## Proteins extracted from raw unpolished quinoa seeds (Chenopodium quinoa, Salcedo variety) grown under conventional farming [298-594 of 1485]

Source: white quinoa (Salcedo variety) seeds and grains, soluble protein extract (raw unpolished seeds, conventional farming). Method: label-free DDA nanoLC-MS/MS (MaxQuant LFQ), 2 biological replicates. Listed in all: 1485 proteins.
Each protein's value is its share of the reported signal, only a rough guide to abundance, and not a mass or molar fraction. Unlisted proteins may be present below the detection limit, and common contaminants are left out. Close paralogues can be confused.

id	protein	amount (%)
XP_021769155.1	60S acidic ribosomal protein P0-like	0.042
XP_021748067.1	fasciclin-like arabinogalactan protein 10	0.042
XP_021714916.1	probable mediator of RNA polymerase II transcription subunit 37c	0.041
XP_021730435.1	vicilin-like antimicrobial peptides 2-2	0.041
XP_021770396.1	formate dehydrogenase, mitochondrial-like	0.041
XP_021770354.1	60S ribosomal protein L21-1	0.041
XP_021770184.1	11S globulin seed storage protein 2-like	0.041
XP_021753882.1	pyruvate decarboxylase 2	0.04
XP_021775698.1	14-3-3-like protein D	0.04
XP_021754554.1	calmodulin	0.04
XP_021754079.1	probable phospholipid hydroperoxide glutathione peroxidase	0.039
XP_021774210.1	60S ribosomal protein L28-1-like	0.039
XP_021756286.1	transketolase, chloroplastic-like	0.039
XP_021763344.1	alcohol dehydrogenase class-3-like	0.039
XP_021745875.1	phosphoglucan, water dikinase, chloroplastic-like isoform X1	0.039
XP_021723492.1	mitochondrial-processing peptidase subunit alpha-like	0.039
XP_021730909.1	UDP-arabinopyranose mutase 1	0.038
XP_021768906.1	cell division cycle protein 48 homolog	0.038
XP_021753381.1	D-3-phosphoglycerate dehydrogenase 1, chloroplastic-like	0.038
XP_021766637.1	non-specific lipid-transfer protein-like	0.038
XP_021715572.1	clathrin heavy chain 1-like	0.037
XP_021772297.1	60S ribosomal protein L38	0.037
XP_021744137.1	proteasome subunit beta type-6	0.037
XP_021721085.1	T-complex protein 1 subunit alpha-like	0.037
XP_021766054.1	uncharacterized protein LOC110730552	0.037
XP_021721259.1	ATP synthase subunit d, mitochondrial	0.036
XP_021769286.1	40S ribosomal protein S21-like	0.036
XP_021747325.1	26S proteasome non-ATPase regulatory subunit 1 homolog A-like	0.036
XP_021736162.1	60S ribosomal protein L27-2-like	0.036
XP_021774813.1	T-complex protein 1 subunit beta	0.036
XP_021742307.1	cysteine synthase	0.036
XP_021772532.1	60S ribosomal protein L31	0.036
XP_021762288.1	mitochondrial outer membrane protein porin of 34 kDa-like	0.036
XP_021741246.1	T-complex protein 1 subunit theta-like	0.036
XP_021720918.1	histone H2A-like	0.035
XP_021770850.1	proteasome subunit alpha type-3	0.035
XP_021720754.1	probable glutathione S-transferase	0.035
XP_021731818.1	SNF1-related protein kinase regulatory subunit gamma-like PV42a	0.035
XP_021741722.1	embryo-specific protein ATS3A-like isoform X2	0.035
XP_021716952.1	proteasome subunit beta type-2-A-like	0.034
XP_021754454.1	1,4-alpha-glucan-branching enzyme 1, chloroplastic/amyloplastic-like	0.034
XP_021759011.1	probable ATP synthase 24 kDa subunit, mitochondrial	0.034
XP_021756702.1	20 kDa chaperonin, chloroplastic-like	0.034
XP_021736024.1	putative transferase At4g12130, mitochondrial	0.034
XP_021751169.1	cytidine deaminase 1-like	0.034
XP_021749331.1	pyruvate decarboxylase 1	0.034
XP_021772865.1	26S proteasome regulatory subunit 6A homolog	0.033
XP_021764293.1	40S ribosomal protein S15-4-like	0.033
XP_021738541.1	late embryogenesis abundant protein 76-like	0.033
XP_021740253.1	40S ribosomal protein S6	0.033
XP_021752323.1	uncharacterized protein LOC110717847	0.033
XP_021748130.1	60S acidic ribosomal protein P1-like	0.033
XP_021742095.1	ribosome-recycling factor, chloroplastic-like	0.033
XP_021762341.1	cysteine proteinase inhibitor 6-like	0.033
XP_021721227.1	ribonuclease TUDOR 2-like	0.033
XP_021737719.1	peroxidase 12-like	0.032
XP_021767610.1	2,3-bisphosphoglycerate-independent phosphoglycerate mutase	0.032
XP_021757259.1	uncharacterized protein At2g39795, mitochondrial-like	0.032
XP_021755814.1	6-phosphogluconate dehydrogenase, decarboxylating 1-like	0.032
XP_021757305.1	malate dehydrogenase, glyoxysomal-like	0.032
XP_021758780.1	probable histone H2A.3	0.032
XP_021767449.1	26S proteasome regulatory subunit 4 homolog A	0.031
XP_021765473.1	em-like protein GEA6	0.031
XP_021759005.1	small ubiquitin-related modifier 1	0.031
XP_021732930.1	aspartate aminotransferase, mitochondrial-like	0.031
XP_021774433.1	annexin-like protein RJ4	0.031
XP_021738866.1	elongation factor Tu, mitochondrial-like	0.03
XP_021721912.1	malate dehydrogenase, cytoplasmic	0.03
XP_021724985.1	isoamylase 1, chloroplastic-like	0.03
XP_021724682.1	nucleolin 1-like	0.03
XP_021720998.1	choline monooxygenase, chloroplastic-like	0.03
XP_021719754.1	pyrophosphate--fructose 6-phosphate 1-phosphotransferase subunit beta-like	0.03
XP_021743148.1	enolase	0.03
XP_021759676.1	proteasome subunit alpha type-7	0.03
XP_021760951.1	alcohol dehydrogenase 1	0.03
XP_021764833.1	peroxiredoxin-2E, chloroplastic-like	0.03
XP_021733978.1	nascent polypeptide-associated complex subunit alpha-like protein 1	0.03
XP_021755538.1	leucine aminopeptidase 1-like	0.03
XP_021738687.1	jasmonate-induced protein homolog	0.03
XP_021759395.1	adenylate kinase 4-like	0.03
XP_021774914.1	alpha-amylase-like	0.029
XP_021738458.1	DEAD-box ATP-dependent RNA helicase 56	0.029
XP_021730539.1	ACT domain-containing protein ACR12-like isoform X2	0.029
XP_021761282.1	calnexin homolog	0.029
XP_021722983.1	uncharacterized protein LOC110690455	0.029
XP_021758285.1	copper transport protein ATX1-like	0.029
XP_021715208.1	5-methyltetrahydropteroyltriglutamate--homocysteine methyltransferase	0.028
XP_021729805.1	11-beta-hydroxysteroid dehydrogenase-like 5	0.028
XP_021768314.1	V-type proton ATPase subunit B 2	0.028
XP_021723192.1	pullulanase 1, chloroplastic-like	0.028
XP_021731293.1	aldose reductase-like	0.028
XP_021736415.1	T-complex protein 1 subunit delta-like	0.028
XP_021713432.1	ran-binding protein 1 homolog c-like	0.028
XP_021718911.1	glutaredoxin-like	0.028
XP_021754410.1	outer envelope pore protein 16, chloroplastic-like	0.028
XP_021723393.1	non-specific lipid-transfer protein-like	0.027
XP_021737783.1	pyruvate kinase 1, cytosolic-like isoform X2	0.027
XP_021729526.1	elongation factor 1-gamma 2-like	0.027
XP_021720572.1	T-complex protein 1 subunit zeta 1-like	0.027
XP_021757037.1	UDP-glucose 6-dehydrogenase 4-like	0.027
XP_021745919.1	ruBisCO large subunit-binding protein subunit beta, chloroplastic	0.026
XP_021763118.1	glutathione S-transferase-like	0.026
XP_021726944.1	T-complex protein 1 subunit eta	0.026
XP_021731972.1	heat shock 70 kDa protein 14-like	0.026
XP_021776416.1	profilin-3-like	0.026
XP_021752787.1	late embryogenesis abundant protein D-29-like	0.026
XP_021749337.1	oil body-associated protein 2A-like	0.026
XP_021775249.1	GDSL esterase/lipase At1g71250	0.026
XP_021726995.1	aldehyde dehydrogenase family 2 member B7, mitochondrial-like isoform X2	0.026
XP_021754824.1	stem-specific protein TSJT1-like	0.026
XP_021735589.1	nascent polypeptide-associated complex subunit beta-like	0.026
XP_021774766.1	eukaryotic translation initiation factor 3 subunit I-like	0.026
XP_021765715.1	2-Cys peroxiredoxin BAS1, chloroplastic-like isoform X2	0.026
XP_021774169.1	histone deacetylase HDT1-like	0.026
XP_021764772.1	fructose-bisphosphate aldolase 3, chloroplastic	0.025
XP_021768404.1	FAM10 family protein At4g22670-like	0.025
XP_021742666.1	GTP-binding protein SAR1A	0.025
XP_021757015.1	30S ribosomal protein S1, chloroplastic	0.025
XP_021718417.1	alpha-1,4 glucan phosphorylase L-2 isozyme, chloroplastic/amyloplastic-like isoform X2	0.025
XP_021765129.1	uncharacterized protein LOC110729666 isoform X1	0.025
XP_021738158.1	small heat shock protein, chloroplastic-like	0.025
XP_021714153.1	PLAT domain-containing protein 3-like	0.025
XP_021739824.1	adenosine kinase 2-like	0.025
XP_021773701.1	probable protein phosphatase 2C 39 isoform X2	0.025
XP_021772331.1	putative 4-hydroxy-4-methyl-2-oxoglutarate aldolase 2	0.025
XP_021720995.1	gamma-interferon-inducible lysosomal thiol reductase-like isoform X4	0.025
XP_021756753.1	60S ribosomal protein L37-3	0.025
YP_009380115.1	AtpA (chloroplast)	0.024
XP_021766778.1	cysteine proteinase inhibitor 1-like	0.024
XP_021775846.1	gamma carbonic anhydrase-like 2, mitochondrial	0.024
XP_021745172.1	cytochrome b-c1 complex subunit 6-like	0.024
XP_021773798.1	malate dehydrogenase, mitochondrial-like	0.024
XP_021730326.1	universal stress protein PHOS32	0.024
XP_021759795.1	actin-7-like	0.024
XP_021775401.1	26S proteasome regulatory subunit 6B homolog	0.024
XP_021748015.1	dihydrolipoyllysine-residue acetyltransferase component 2 of pyruvate dehydrogenase complex, mitochondrial-like	0.024
XP_021752187.1	proteasome subunit alpha type-5	0.024
XP_021728138.1	60S ribosomal protein L3-like	0.024
XP_021745587.1	alpha-L-arabinofuranosidase 1-like	0.023
XP_021720139.1	peptidyl-prolyl cis-trans isomerase FKBP62-like	0.023
XP_021746728.1	T-complex protein 1 subunit epsilon isoform X2	0.023
XP_021750034.1	proteasome subunit alpha type-6-like	0.023
XP_021763081.1	ribosome-binding factor PSRP1, chloroplastic	0.023
XP_021763244.1	eukaryotic translation initiation factor 6-2	0.023
XP_021728034.1	succinate--CoA ligase	0.023
XP_021731358.1	temperature-induced lipocalin-1-like	0.023
XP_021773791.1	protein DJ-1 homolog A-like	0.023
XP_021753871.1	ERBB-3 BINDING PROTEIN 1-like	0.023
XP_021720717.1	eukaryotic translation initiation factor 3 subunit F-like	0.023
XP_021758142.1	uncharacterized protein LOC110723137	0.023
XP_021749113.1	14 kDa zinc-binding protein-like	0.023
XP_021764520.1	26S proteasome regulatory subunit 8 homolog A	0.023
XP_021720234.1	26S proteasome non-ATPase regulatory subunit 6 homolog	0.023
XP_021737787.1	probable 6-phosphogluconolactonase 4, chloroplastic	0.023
XP_021729020.1	proteasome subunit alpha type-2-A	0.023
XP_021722958.1	SNF1-related protein kinase regulatory subunit gamma-1-like	0.023
XP_021759994.1	14-3-3-like protein	0.023
XP_021747435.1	eukaryotic translation initiation factor 5A-like	0.023
XP_021770260.1	NADH dehydrogenase [ubiquinone] flavoprotein 2, mitochondrial-like	0.023
XP_021740721.1	MLP-like protein 423	0.023
XP_021761501.1	ATP synthase subunit gamma, mitochondrial-like	0.023
XP_021750000.1	40S ribosomal protein S3-3-like	0.023
XP_021743887.1	isocitrate dehydrogenase	0.023
XP_021769791.1	ruvB-like 2	0.023
XP_021756255.1	proteasome subunit beta type-1	0.022
YP_009380250.1	ribosomal protein S8 (chloroplast)	0.022
XP_021769644.1	protein argonaute 1-like	0.022
XP_021761646.1	NAP1-related protein 2-like isoform X2	0.022
XP_021720934.1	11S globulin seed storage protein 2-like	0.022
XP_021731890.1	cytochrome c oxidase subunit 5b-1, mitochondrial-like	0.022
XP_021714549.1	soluble inorganic pyrophosphatase-like	0.022
XP_021773443.1	20 kDa chaperonin, chloroplastic	0.022
XP_021730358.1	probable enoyl-CoA hydratase 1, peroxisomal	0.022
XP_021715774.1	leukotriene A-4 hydrolase homolog	0.022
XP_021740382.1	desiccation-related protein PCC3-06-like isoform X2	0.022
XP_021747957.1	non-functional NADPH-dependent codeinone reductase 2-like	0.021
XP_021759716.1	probable L-ascorbate peroxidase 6, chloroplastic isoform X3	0.021
XP_021729150.1	uncharacterized protein LOC110696170	0.021
XP_021715456.1	probable glutathione S-transferase	0.021
XP_021773720.1	30S ribosomal protein S20, chloroplastic-like	0.021
XP_021716898.1	late embryogenesis abundant protein D-34-like	0.021
XP_021737286.1	argininosuccinate synthase, chloroplastic-like	0.021
XP_021740258.1	cytochrome c oxidase subunit 6b-1-like	0.021
XP_021736738.1	citrate synthase, mitochondrial	0.021
XP_021759335.1	malate synthase, glyoxysomal-like	0.021
XP_021747997.1	pyruvate dehydrogenase E1 component subunit alpha-1, mitochondrial-like	0.021
XP_021762049.1	uncharacterized protein LOC110726833	0.02
YP_009380137.1	AtpB (chloroplast)	0.02
XP_021742290.1	spermidine synthase 1-like	0.02
XP_021767383.1	UDP-D-apiose/UDP-D-xylose synthase 2	0.02
XP_021730277.1	importin subunit alpha-1-like	0.02
XP_021769990.1	ADP-ribosylation factor 1-like	0.02
XP_021726736.1	heat shock protein 83	0.02
XP_021775945.1	enoyl-[acyl-carrier-protein] reductase	0.02
XP_021749098.1	30S ribosomal protein 2, chloroplastic	0.02
XP_021746256.1	protein disulfide isomerase-like 1-4	0.02
XP_021743149.1	peroxiredoxin-2E-1, chloroplastic-like	0.02
XP_021748334.1	50S ribosomal protein L5, chloroplastic	0.02
XP_021759576.1	chalcone synthase-like	0.02
XP_021776279.1	peptidyl-prolyl cis-trans isomerase FKBP12-like	0.02
XP_021745819.1	cysteine proteinase inhibitor 2-like	0.02
XP_021773722.1	uncharacterized protein LOC110737695 isoform X2	0.02
XP_021721856.1	heterogeneous nuclear ribonucleoprotein 1-like	0.019
XP_021743700.1	protein disulfide-isomerase-like	0.019
XP_021772946.1	succinate dehydrogenase [ubiquinone] flavoprotein subunit, mitochondrial-like	0.019
XP_021770423.1	60S ribosomal protein L6-like	0.019
XP_021763741.1	luminal-binding protein-like	0.019
XP_021725274.1	pathogenesis-related protein STH-21-like	0.019
XP_021722399.1	subtilisin-like protease SBT1.5	0.019
XP_021762175.1	leucine aminopeptidase 1-like	0.019
XP_021768671.1	60S ribosomal protein L27a-3-like	0.019
XP_021720407.1	17.4 kDa class III heat shock protein-like	0.019
XP_021739265.1	ATP synthase subunit O, mitochondrial-like	0.019
XP_021762312.1	hydroxyacylglutathione hydrolase cytoplasmic-like	0.019
XP_021760823.1	uncharacterized protein At2g34160-like	0.019
XP_021768354.1	acyl-CoA-binding protein-like	0.019
XP_021736222.1	alpha-galactosidase-like	0.019
XP_021744588.1	10 kDa chaperonin, mitochondrial-like	0.019
XP_021756578.1	myosin heavy chain IB-like	0.019
XP_021738632.1	isoflavone reductase-like protein	0.019
XP_021723071.1	3-oxoacyl-[acyl-carrier-protein] synthase I, chloroplastic-like	0.018
XP_021748317.1	desiccation protectant protein Lea14 homolog	0.018
XP_021741203.1	peroxisomal fatty acid beta-oxidation multifunctional protein MFP2-like	0.018
XP_021773977.1	uncharacterized protein LOC110737934	0.018
XP_021749487.1	MLP-like protein 43	0.018
XP_021753315.1	uncharacterized protein LOC110718730 isoform X2	0.018
XP_021763572.1	40S ribosomal protein S7-like	0.018
XP_021750696.1	ribosome-inactivating protein PD-L3/PD-L4-like	0.018
XP_021715310.1	glycine--tRNA ligase, mitochondrial 1-like	0.018
XP_021764464.1	aldehyde dehydrogenase family 2 member C4-like	0.018
XP_021761666.1	probable aldehyde dehydrogenase	0.018
XP_021769276.1	aminomethyltransferase, mitochondrial	0.018
XP_021763920.1	malate dehydrogenase, chloroplastic-like	0.018
XP_021747405.1	biotin carboxylase 2, chloroplastic-like	0.018
XP_021771970.1	formate--tetrahydrofolate ligase isoform X1	0.018
XP_021759758.1	26S proteasome non-ATPase regulatory subunit 4 homolog	0.018
XP_021744707.1	superoxide dismutase	0.018
XP_021775053.1	ribosome-binding factor PSRP1, chloroplastic-like	0.018
XP_021772243.1	prohibitin-1, mitochondrial-like	0.018
XP_021768103.1	ras-related protein RABH1b	0.018
XP_021773418.1	threonine synthase, chloroplastic-like	0.018
XP_021759897.1	thioredoxin H-type 1-like	0.018
XP_021764998.1	alpha-glucosidase-like	0.018
XP_021720903.1	UDP-glucuronic acid decarboxylase 5	0.017
XP_021738643.1	glucose-1-phosphate adenylyltransferase large subunit 1-like	0.017
XP_021766645.1	non-specific lipid-transfer protein-like	0.017
XP_021744904.1	acyl-coenzyme A oxidase 4, peroxisomal	0.017
XP_021774583.1	putative aconitate hydratase, cytoplasmic	0.017
XP_021760790.1	26S proteasome regulatory subunit 10B homolog A	0.017
XP_021757474.1	uncharacterized protein LOC110722512	0.017
XP_021746518.1	proteasome subunit beta type-5	0.017
XP_021737396.1	proteasome subunit alpha type-4	0.017
XP_021768335.1	26S proteasome non-ATPase regulatory subunit 13 homolog B	0.017
XP_021770239.1	histone H1-like	0.017
XP_021743042.1	uncharacterized protein At5g02240-like	0.017
XP_021738270.1	glutamate dehydrogenase B-like	0.017
XP_021747489.1	LL-diaminopimelate aminotransferase, chloroplastic-like	0.017
XP_021755633.1	cell division protein FtsZ homolog 1, chloroplastic-like	0.017
XP_021774296.1	ATP-citrate synthase beta chain protein 1	0.017
XP_021747080.1	cytidine deaminase 1-like	0.017
XP_021746940.1	elongation factor 1-gamma-like	0.017
XP_021755293.1	endoplasmin homolog	0.017
XP_021746990.1	putative methyltransferase DDB_G0268948	0.017
XP_021775833.1	11-beta-hydroxysteroid dehydrogenase 1B-like	0.017
XP_021715535.1	probable pyridoxal 5-phosphate synthase subunit PDX1	0.017
XP_021768054.1	(S)-ureidoglycine aminohydrolase-like	0.016
XP_021750148.1	peroxiredoxin Q, chloroplastic	0.016
XP_021760822.1	NHP2-like protein 1	0.016
XP_021770552.1	soluble inorganic pyrophosphatase 1-like	0.016
XP_021739367.1	aspartate aminotransferase, chloroplastic-like	0.016
XP_021745956.1	universal stress protein PHOS34-like	0.016
XP_021768370.1	UBP1-associated protein 2C-like	0.016
XP_021774767.1	2-alkenal reductase (NADP(+)-dependent)-like	0.016
XP_021739248.1	60S ribosomal protein L6-like	0.016
XP_021726090.1	stem-specific protein TSJT1-like	0.016
XP_021736181.1	uncharacterized protein LOC110702748	0.016
XP_021758140.1	cytochrome b-c1 complex subunit 7-2-like	0.016
XP_021757708.1	26S proteasome non-ATPase regulatory subunit 8 homolog A-like	0.016
XP_021728701.1	monodehydroascorbate reductase-like	0.016
XP_021736449.1	protein transport protein SEC31 homolog B-like	0.016
XP_021770263.1	inosine-5-monophosphate dehydrogenase 1-like isoform X2	0.016
XP_021775119.1	isocitrate dehydrogenase	0.016
XP_021775106.1	probable mitochondrial-processing peptidase subunit beta, mitochondrial	0.016
XP_021774119.1	dihydrolipoyl dehydrogenase 2, chloroplastic-like	0.016
XP_021724804.1	obg-like ATPase 1	0.016
XP_021739827.1	uncharacterized protein At5g02240-like	0.016
XP_021754957.1	NADH dehydrogenase [ubiquinone] iron-sulfur protein 1, mitochondrial-like	0.016
XP_021773197.1	flowering locus K homology domain-like isoform X3	0.016
XP_021761077.1	peroxiredoxin-2F, mitochondrial-like isoform X1	0.015
XP_021749770.1	vignain-like	0.015
XP_021767656.1	polyadenylate-binding protein RBP47C-like	0.015
XP_021774691.1	expansin-like A3	0.015
XP_021740712.1	fasciclin-like arabinogalactan protein 1	0.015
XP_021717239.1	methylmalonate-semialdehyde dehydrogenase [acylating], mitochondrial-like	0.015
XP_021715650.1	putative phosphatidylglycerol/phosphatidylinositol transfer protein DDB_G0282179	0.015
XP_021723473.1	60S ribosomal protein L5-like	0.015
XP_021738111.1	uncharacterized protein LOC110704612 isoform X1	0.015